== Brd4, Bromodomain-containing protein 4 in Mus musculus [Q9ESU6] (entries 1 to 154 of 309) ==

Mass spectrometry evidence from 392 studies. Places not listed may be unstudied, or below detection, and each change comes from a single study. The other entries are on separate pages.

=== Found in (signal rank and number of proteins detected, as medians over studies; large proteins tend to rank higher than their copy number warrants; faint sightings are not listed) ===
- KP-1 cells: #380 of 3600 (1 study)
- lymph node T cells: #570 of 7000 (1 study)
- E0771 cells: #560 of 6000 (1 study)
- KPK cells: #570 of 3700 (1 study)
- ML-1 cells: #830 of 7000 (1 study)
- pluripotent stem cells: #900 of 7000 (1 study)
- B cells: #840 of 6000 (3 studies, 620 to 1100)
- spleen B cells: #840 of 5900 (2 studies, 740 to 940)
- bone marrow inflammatory monocytes: #900 of 6700 (1 study)
- primary neurons: #1100 of 9200 (1 study)
- posterior presomitic mesoderm: #960 of 7400 (1 study)
- anterior presomitic mesoderm: #970 of 7500 (1 study)
- B16-F10 cells: #1000 of 7400 (1 study)
- somites: #1000 of 7500 (1 study)
- Th2 cells: #1100 of 7200 (2 studies, 1000 to 1200)
- CD4+ T cells: #1000 of 6600 (8 studies, middle half 710 to 1500)
- embryo: #1000 of 5700 (1 study)
- naive CD8+ T cells: #960 of 4700 (2 studies, 770 to 1200)
- blood progenitor cells: #1300 of 8300 (1 study)
- head: #1100 of 5800 (1 study)
- T cells: #1100 of 6100 (3 studies, 1100 to 1900)
- activated splenocytes: #1000 of 5000 (1 study)
- activated B cells: #1300 of 7800 (2 studies, 1200 to 1400)
- blood basophils: #920 of 3700 (1 study)
- B16 cells: #1100 of 5600 (1 study)
- Th17 cells: #1200 of 6000 (1 study)
- natural killer cells: #1100 of 4600 (1 study)
- bone marrow neutrophils: #1000 of 4000 (3 studies, 1000 to 1200)
- spermatocytes: #1400 of 7000 (1 study)
- spermatogonia: #1300 of 5900 (2 studies)
- spinal cord stem cell cultures: #1200 of 4900 (1 study)
- Ba/F3 cells: #1200 of 5300 (2 studies, 1200 to 1300)
- MutuDC cells: #1400 of 6400 (1 study)
- gastruloids: #1200 of 5000 (1 study)
- LLC cells: #1200 of 5500 (1 study)
- preMegE bone marrow progenitors: #1100 of 4200 (1 study)
- CGR8 cells: #1400 of 6000 (1 study)
- lineage-negative bone marrow cells: #1100 of 4000 (1 study)
- AML cells: #1300 of 5600 (1 study)
- induced regulatory T cells: #1100 of 3800 (1 study)
- muscle stem cells: #1400 of 5900 (2 studies, 840 to 1900)
- cytotoxic T cells: #1500 of 6600 (5 studies, 1400 to 2100)
- spinal cord macrophages: #1700 of 8400 (1 study)
- embryonic stem cells: #1400 of 5000 (24 studies, middle half 1100 to 1700)
- neocortex: #1400 of 5100 (1 study)
- mast cells: #1600 of 6600 (1 study)
- thymus: #1800 of 7900 (2 studies, 1300 to 2300)
- CD8+ T cells: #1600 of 6500 (14 studies, middle half 1500 to 1900)
- fibroblasts: #1600 of 6400 (2 studies, 1100 to 2100)
- microglia: #1600 of 6000 (9 studies, middle half 1400 to 1700)
- hepatoma cells: #1900 of 8600 (1 study)
- neural retina: #1700 of 6200 (2 studies, 320 to 3000)
- preCFU-E bone marrow progenitors: #1400 of 4400 (1 study)
- embryo head: #1900 of 7400 (1 study)
- lung neutrophils: #1400 of 4200 (1 study)
- colon epithelium (Mus musculus with Citrobacter rodentium): #1800 of 6300 (1 study)
- colon epithelial cells: #1700 of 5800 (4 studies, 1200 to 3000)
- marginal zone B cells: #1600 of 4900 (1 study)
- Hoxb8 progenitor cells: #1500 of 4800 (1 study)
- splenic marginal zone B cells: #1600 of 4900 (1 study)
- forebrain: #1900 of 7600 (1 study)
- liver sinusoidal endothelial cells: #1800 of 6500 (1 study)
- glomerular endothelial cells: #1400 of 4000 (1 study)
- T-cell blasts: #1500 of 4100 (1 study)
- leukemia stem cells: #1800 of 6100 (2 studies, 1700 to 1800)
- peritoneal exudate cells: #1600 of 4700 (1 study)
- J774A.1 cells: #1800 of 5900 (1 study)
- NIH-3T3 cells: #1700 of 5300 (6 studies, 720 to 3400)
- naive CD4+ T cells: #1500 of 3800 (3 studies, 640 to 1700)
- MEF cells: #1700 of 5100 (1 study)
- mesangial cells: #1400 of 3500 (1 study)
- activated CD4+ T cells: #1600 of 4600 (2 studies, 1100 to 2200)
- embryonic cerebral cortex: #1900 of 6200 (2 studies, 1600 to 2200)
- pancreatic cancer cells: #2100 of 7100 (1 study)
- ovary: #2000 of 6900 (2 studies, 1900 to 2200)
- bone marrow pro/pre-B cells: #1600 of 4200 (1 study)
- lung fibroblasts: #2100 of 7100 (1 study)
- glomeruli: #2500 of 9700 (1 study)
- kidney glomerulus: #2400 of 8800 (1 study)
- cortical GFP-negative cells: #1700 of 4700 (1 study)
- mIMCD-3 cells: #1800 of 5100 (2 studies, 1500 to 2200)
- cortical neurons: #2000 of 5800 (6 studies, 820 to 3200)
- femur: #2000 of 6200 (1 study)
- peritoneal mast cells: #1800 of 4700 (1 study)
- spleen: #2200 of 7000 (10 studies, middle half 1600 to 2800)
- neural stem cells: #1700 of 4000 (3 studies, 1400 to 1800)
- lung adenocarcinoma cells: #2000 of 5500 (1 study)
- forebrain excitatory neurons: #1800 of 4700 (1 study)
- kidney medullary cells: #1700 of 4200 (1 study)
- blastocyst: #1800 of 4400 (3 studies, 1300 to 2400)
- dorsal root ganglion macrophages: #1200 of 1900 (1 study)
- testis: #2500 of 8400 (3 studies, 2400 to 5700)
- BMA3.1A7 cells: #2000 of 5500 (1 study)
- spleen T cells: #1600 of 3300 (1 study)
- bone marrow-derived macrophages: #2200 of 6300 (5 studies, 1800 to 3400)
- intestine: #2400 of 7600 (3 studies, 1600 to 3300)
- pancreatic epithelial cells: #2000 of 5400 (1 study)
- bEnd.3 cells: #2100 of 5600 (1 study)
- Pfa1 embryonic fibroblasts: #1500 of 2800 (1 study)
- pre-B cells: #1500 of 3000 (2 studies, 1400 to 1600)
- forearm bone: #2300 of 6400 (1 study)
- C2C12 cells: #2300 of 6100 (2 studies, 1900 to 2700)
- bone marrow monocytes: #1900 of 4100 (1 study)
- skin fibroblasts: #2200 of 5400 (1 study)
- RAW264.7 cells: #2100 of 5100 (4 studies, 960 to 2400)
- heart: #2300 of 6200 (4 studies, 1700 to 3600)
- cortical neurons (Mus musculus with West Nile virus): #2100 of 4800 (1 study)
- LM3 cells: #2300 of 5800 (1 study)
- Neuro-2a cells: #2100 of 5200 (2 studies, 1800 to 2500)
- neuroblastoma tumor: #2700 of 8200 (2 studies, 1800 to 3600)
- skeletal muscle: #2400 of 6500 (3 studies, 2100 to 3200)
- preosteoclasts: #2300 of 5600 (1 study)
- immortalized bone marrow-derived macrophages: #2100 of 4800 (4 studies, 1800 to 2600)
- bone marrow: #2500 of 6200 (3 studies, 1400 to 3000)
- intestinal crypts: #2000 of 4100 (1 study)
- hematopoietic progenitor cells: #2600 of 6600 (1 study)
- round spermatids: #2600 of 7000 (1 study)
- cerebral microvessels: #1500 of 2300 (1 study)
- pancreatic cancer organoids: #2300 of 5100 (1 study)
- embryonic fibroblasts: #2600 of 6400 (20 studies, middle half 1600 to 2900)
- pelvis: #2500 of 6100 (1 study)
- spinal cord neural stem cells: #2400 of 5400 (1 study)
- alveolar type 2 cells: #2000 of 3700 (1 study)
- colon (Mus musculus with Citrobacter rodentium): #2200 of 4700 (1 study)
- podocytes: #2400 of 5500 (2 studies, 2100 to 2700)
- Hoxb8-derived neutrophils: #2000 of 3900 (1 study)
- blood myeloid cells: #2500 of 6000 (1 study)
- Hepa 1-6 cells: #2900 of 7800 (1 study)
- Y1 cells: #1900 of 3400 (1 study)
- tail tendon: #1600 of 2300 (1 study)
- N9 microglia: #2700 of 6300 (1 study)
- striatum: #2700 of 6500 (3 studies, 2600 to 4400)
- cancer-associated fibroblasts: #2500 of 5500 (1 study)
- IMG microglial cells: #3000 of 7700 (2 studies, 2600 to 3400)
- dentate gyrus granule cell layer: #2100 of 3700 (1 study)
- BV-2 cells: #2700 of 6200 (3 studies, 2600 to 3900)
- intestinal epithelial cells: #2900 of 7300 (1 study)
- Paneth cells: #2300 of 4600 (1 study)
- NSC-34 cells: #2800 of 6300 (1 study)
- Paneth cells (Mus musculus with Salmonella enterica): #2400 of 4600 (1 study)
- MIN6 cells: #3200 of 8300 (1 study)
- retina: #2900 of 6500 (4 studies, 2000 to 4100)
- cortical thymic epithelial cells: #1900 of 2900 (1 study)
- γδT17 cells: #2800 of 6100 (1 study)
- hepatocytes: #2900 of 6600 (3 studies, 2100 to 2900)
- midbrain: #2600 of 5100 (1 study)
- thoracic aorta: #3300 of 7900 (1 study)
- cerebellum: #2900 of 6300 (6 studies, 1800 to 3500)
- liver endothelial cells: #2400 of 4100 (1 study)
- primary myoblasts: #2600 of 5000 (2 studies, 1700 to 3600)
- cortex: #3100 of 6700 (1 study)
- kidney: #3200 of 7000 (8 studies, middle half 3000 to 3800)
- large intestine: #3200 of 7300 (1 study)
- inhibitory forebrain neurons: #2300 of 3800 (1 study)